Title: Daydream (Damm) in Drosophila melanogaster [Q7KHI6]

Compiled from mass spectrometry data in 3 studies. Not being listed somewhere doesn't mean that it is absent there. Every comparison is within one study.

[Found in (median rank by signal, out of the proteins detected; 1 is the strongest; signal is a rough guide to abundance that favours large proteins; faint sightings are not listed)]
- midgut | rank 960 of 1400 (1 study)

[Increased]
- P. entomophila infection (6 h) vs uninfected, in dissected guts of adult male Drosophila melanogaster: 1.6x (n=5)
- POLγ exonuclease-deficient mtDNA mutator vs tamas wild-type control, in whole third instar Drosophila melanogaster larvae: 3.1x (n=4)

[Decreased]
- heterozygous atg2 mutation vs mtDNA mutator alone, in whole third instar Drosophila melanogaster larvae: 1.8x (n=4)